# TNFAIP8 – Tumor necrosis factor alpha-induced protein 8, Homo sapiens (entries 1 to 187 of 374)

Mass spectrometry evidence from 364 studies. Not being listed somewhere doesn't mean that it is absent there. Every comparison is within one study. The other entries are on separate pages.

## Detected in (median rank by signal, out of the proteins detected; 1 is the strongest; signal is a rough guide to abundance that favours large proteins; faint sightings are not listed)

pelvis bone marrow | #440 of 5500 (1 study)
hepatocyte-like cells | #460 of 3300 (1 study)
memory T cells | #860 of 5500 (1 study)
circulating osteoprogenitor cells | #650 of 2900 (1 study)
germinal vesicle oocytes | #940 of 6000 (1 study)
CD4+ CAR-T cells | #870 of 5100 (1 study)
naive T cells | #930 of 5400 (1 study)
vertebra bone marrow | #990 of 5400 (1 study)
hematopoietic stem cells | #810 of 3500 (1 study)
2-cell embryo | #1100 of 6100 (1 study)
blood neutrophils | #850 of 3800 (9 studies, middle half 550 to 970)
neutrophils | #770 of 2900 (5 studies, 250 to 1200)
SD-1 cells | #1100 of 5700 (1 study)
induced regulatory T cells | #860 of 3500 (1 study)
CD3+ T cells | #880 of 3100 (1 study)
mature monocyte-derived dendritic cells | #1100 of 3800 (1 study)
monocyte-derived macrophages | #1200 of 5000 (8 studies, middle half 1000 to 2700)
conventional CD4+ T cells | #940 of 3000 (1 study)
CD8+ T cells | #910 of 2800 (2 studies, 780 to 1000)
pelvis | #1300 of 5400 (1 study)
ML-2 cells | #1400 of 5800 (1 study)
monocyte-derived mature dendritic cells | #1100 of 3900 (1 study)
naive B cells | #1100 of 3300 (2 studies, 1000 to 1100)
hepatic progenitor cells | #1100 of 3400 (1 study)
sputum | #940 of 2600 (1 study)
MM6 cells | #1400 of 5900 (1 study)
iPSC-derived microglia | #1500 of 6500 (3 studies, 1300 to 1800)
blastocyst | #1400 of 5800 (1 study)
chronic lymphocytic leukemia cells | #1200 of 3800 (3 studies, 500 to 1400)
Mono-Mac-6 cells | #1500 of 6000 (1 study)
vertebra | #1500 of 5700 (1 study)
peripheral blood mononuclear cells | #1500 of 5900 (5 studies, 720 to 4000)
monocyte-derived mature dendritic cells (Homo sapiens with Human alphaherpesvirus 1) | #1300 of 3900 (1 study)
regulatory T cells | #1100 of 3100 (1 study)
CD34+ hematopoietic stem/progenitor cells | #1700 of 7000 (1 study)
mature monocyte-derived dendritic cells (Homo sapiens with human herpesvirus 2) | #1300 of 3800 (1 study)
CD4+ T cells | #1500 of 5200 (4 studies, 920 to 5300)
mesangial cells | #1700 of 6800 (1 study)
low-density neutrophils | #1200 of 3200 (1 study)
leukemic stem/progenitor cells | #1900 of 7800 (1 study)
synovial fibroblasts | #1400 of 4100 (2 studies, 1100 to 1600)
B cells | #1200 of 2900 (3 studies, 590 to 1300)
monocyte-derived mature dendritic cells (Homo sapiens with Human alphaherpesvirus 2) | #1400 of 3900 (1 study)
thymus | #1200 of 3100 (1 study)
tear fluid | #1200 of 2900 (2 studies, 810 to 1600)
RPE-1 cells | #1500 of 4600 (1 study)
mature monocyte-derived dendritic cells (Homo sapiens with human herpesvirus 1) | #1400 of 3800 (1 study)
teratoma | #1300 of 3400 (1 study)
H4 neuroglioma cells | #1300 of 3500 (1 study)
podocytes | #1200 of 2700 (2 studies, 1000 to 1300)
macrophages | #1400 of 3600 (2 studies, 970 to 1800)
SKM-1 cells | #1800 of 6000 (1 study)
PLB-985 cells | #1800 of 5900 (1 study)
SIG-M5 cells | #1900 of 5800 (1 study)
synovial membrane | #2000 of 7000 (1 study)
lymphoma cell lines | #2300 of 9100 (1 study)
Jurkat cells | #2000 of 6500 (11 studies, middle half 1700 to 2200)
AML blasts | #1800 of 5000 (1 study)
skull | #1800 of 5100 (1 study)
urinary bladder | #1400 of 3100 (2 studies, 720 to 2100)
OCI-Ly1 cells | #2300 of 7900 (1 study)
iPSC-derived retinal pigment epithelium | #2300 of 7600 (1 study)
bone marrow | #1600 of 3800 (2 studies, 870 to 2400)
skin-derived mast cells | #1700 of 4100 (1 study)
monocytes (Homo sapiens with Zika virus) | #1400 of 2800 (1 study)
THP-1 macrophages (Homo sapiens with Vaccinia virus) | #2300 of 7200 (1 study)
OCI-AML3 cells | #1900 of 5100 (2 studies, 1600 to 2200)
mobilized peripheral blood CD34+ cells | #2400 of 8300 (1 study)
PL-21 cells | #2000 of 5700 (1 study)
lymphoblastoid cells | #1600 of 3600 (2 studies, 810 to 2500)
uterine fluid | #1300 of 2400 (1 study)
SeAx cells | #1600 of 3500 (1 study)
stem cell-derived cardiomyocyte aggregates | #1700 of 4000 (1 study)
U1 cells (Homo sapiens with Human immunodeficiency virus 1) | #2200 of 6400 (1 study)
SCC61 cells | #1600 of 3300 (1 study)
BEAS-2B cells | #1400 of 2500 (1 study)
monocytes | #1500 of 3000 (3 studies, 640 to 1700)
T cells | #1800 of 4200 (6 studies, 500 to 2300)
T-ALL cells | #2400 of 7500 (1 study)
iPSC-derived macrophages | #2100 of 5300 (3 studies, 1800 to 2900)
HPAC cells | #2200 of 6100 (1 study)
tumor interstitial fluid | #1400 of 2200 (1 study)
organotypic epidermis | #2400 of 6700 (1 study)
THP-1 macrophages | #2000 of 4800 (7 studies, 560 to 2900)
skull bone marrow | #1900 of 4300 (1 study)
activated CD4+ T cells | #1700 of 3400 (1 study)
THP-1 cells | #2300 of 6100 (8 studies, middle half 2000 to 2700)
EOL-1 cells | #2300 of 5900 (1 study)
microglia | #2500 of 7200 (1 study)
U937 cells | #2200 of 5400 (6 studies, 1400 to 4800)
intestinal epithelial cell monolayers | #2200 of 5500 (1 study)
tonsil | #2100 of 5000 (1 study)
iPSC-derived cardioids | #2000 of 4600 (1 study)
CD34+ bone marrow cells | #2000 of 4100 (1 study)
intermediate monocytes | #2000 of 4100 (1 study)
A431/CCKBR cells | #1800 of 3500 (1 study)
JSQ-3 cells | #1800 of 3300 (1 study)
MM.1S cells | #2400 of 5900 (5 studies, 1100 to 4800)
tumor-associated macrophages | #2100 of 4700 (2 studies, 1000 to 3200)
umbilical cord blood | #1500 of 2200 (1 study)
HMy2.C1R cells | #2700 of 7700 (1 study)
MOLT-4 cells | #2300 of 5600 (2 studies, 1900 to 2700)
BT-549 cells | #2600 of 7000 (3 studies, 2400 to 5200)
lung | #3000 of 8800 (3 studies, 2900 to 5000)
LM2 cells | #2700 of 7400 (1 study)
CD8+ CAR-T cells | #2500 of 6400 (1 study)
skin fibroblasts | #1900 of 3500 (3 studies, 1600 to 4800)
carotid atherosclerotic plaque | #2100 of 4400 (1 study)
HMEC-1 cells | #1900 of 3300 (1 study)
NB4 cells | #2300 of 4900 (2 studies, 1800 to 2700)
ACH-3P cells | #1600 of 2600 (1 study)
OCI-AML2 cells | #2400 of 5200 (2 studies, 1900 to 2800)
sonicate fluid | #1700 of 2700 (1 study)
head and neck squamous cell carcinoma tumor | #3100 of 9200 (1 study)
BeWo b30 cells | #2100 of 4000 (1 study)
THP-1 cells (Homo sapiens with Mycobacterium marinum) | #1800 of 3100 (1 study)
nasal epithelium ALI culture | #2200 of 4300 (1 study)
bone marrow mesenchymal stromal cells | #2600 of 5800 (1 study)
HL-60 cells | #2500 of 5500 (2 studies, 2300 to 2700)
bronchoalveolar lavage fluid | #2300 of 4600 (1 study)
lentoid bodies | #3200 of 8700 (1 study)
pericytes (Homo sapiens with Severe acute respiratory syndrome coronavirus 2) | #2800 of 6500 (1 study)
cartilage chondrocytes | #1900 of 3100 (1 study)
DAOY cells | #2900 of 7000 (1 study)
pericytes (Homo sapiens with Human immunodeficiency virus 1 with Severe acute respiratory syndrome coronavirus 2) | #2800 of 6500 (1 study)
JeKo-1 cells | #2600 of 5500 (1 study)
colon | #2700 of 5800 (2 studies, 2600 to 2800)
T2 cells | #2400 of 4700 (1 study)
melanoma | #3000 of 7300 (1 study)
nasal epithelium ALI culture (Homo sapiens with Severe acute respiratory syndrome coronavirus 2) | #2300 of 4300 (1 study)
pancreatic tumor | #3200 of 8200 (2 studies, 1900 to 4500)
peripheral blood leukemia cells | #2700 of 5600 (3 studies, 2300 to 2900)
HEL92.1.7 cells | #2800 of 5800 (1 study)
MDA-MB-468 cells | #3800 of 11000 (1 study)
HFFF2 cells | #3000 of 6700 (1 study)
MUTZ-3 cells | #2400 of 4200 (1 study)
blood platelets | #2200 of 3700 (2 studies, 1600 to 2800)
AGS cells | #2700 of 5300 (3 studies, 2600 to 4400)
MOLM-13 cells | #3300 of 7600 (2 studies, 1900 to 4600)
COR-L24 cells | #3500 of 8500 (1 study)
retinal pigment epithelium | #3200 of 7100 (1 study)
bone marrow plasma cells | #2900 of 5900 (1 study)
SQ20B cells | #2200 of 3200 (1 study)
A549 cells (Homo sapiens with Influenza B virus) | #2800 of 5300 (1 study)
peripheral blood AML blasts | #2900 of 5500 (1 study)
OCI-AML5 cells | #3000 of 5900 (1 study)
ABC-1 cells | #2300 of 3300 (1 study)
fibroblasts | #3200 of 6800 (1 study)
ovarian tumor | #3400 of 7300 (3 studies, 2400 to 6000)
IMR-90 cells | #3400 of 7500 (1 study)
ChiPS4 cells | #2500 of 3900 (1 study)
colon cancer cells | #3100 of 6100 (1 study)
Flp-In 293 cells | #3500 of 7700 (1 study)
SK-N-SH cells (Homo sapiens with Severe acute respiratory syndrome coronavirus 2) | #2700 of 4600 (1 study)
MDA-MB-231 cells | #3400 of 7000 (7 studies, 2600 to 4400)
osteoblasts | #3400 of 7100 (1 study)
kidney | #2800 of 4600 (2 studies, 1100 to 4500)
occipital artery | #2700 of 4200 (1 study)
liver | #3500 of 7000 (2 studies, 2900 to 4000)
imBMEP-A cells | #2500 of 3500 (1 study)
HaCaT cells | #3800 of 8400 (3 studies, 3700 to 6000)
AML cells | #3300 of 6300 (2 studies, 2600 to 4100)
mesenchymal stem cells | #3500 of 6900 (2 studies, 3000 to 4000)
DKFZ-BT66 cells | #3200 of 5700 (1 study)
lung tumor | #3200 of 5700 (4 studies, 2100 to 4400)
keratinocytes | #2800 of 4300 (1 study)
ME-1 cells | #3200 of 5800 (1 study)
luminal progenitor cells | #3300 of 5800 (1 study)
HEK293T cells | #3600 of 7000 (7 studies, 800 to 6700)
pleura | #3300 of 5500 (1 study)
myotubes | #3000 of 4800 (1 study)
embryoid bodies | #3700 of 7200 (1 study)
cultured adipocytes | #3500 of 6000 (1 study)
SET-2 cells | #3400 of 5900 (1 study)
foreskin fibroblasts | #3900 of 7200 (1 study)
renal proximal tubular epithelial cells (Homo sapiens with BK polyomavirus) | #4000 of 7500 (1 study)
pericytes | #3700 of 6500 (1 study)
K562 cells | #4000 of 7500 (9 studies, middle half 3400 to 4900)
cardiac organoids | #3700 of 6600 (1 study)
Burkitt lymphoma tumor | #3200 of 4900 (1 study)
renal proximal tubular epithelial cells | #4000 of 7500 (1 study)
H460 cells | #3700 of 6500 (1 study)
A549 cells | #4100 of 7900 (9 studies, middle half 3800 to 4400)
Ramos cells | #3100 of 4500 (1 study)
iPSC-derived cardiomyocytes | #3700 of 6200 (3 studies, 2200 to 7400)
RS4;11 cells | #3500 of 5800 (1 study)
UT-7 cells | #3600 of 5900 (1 study)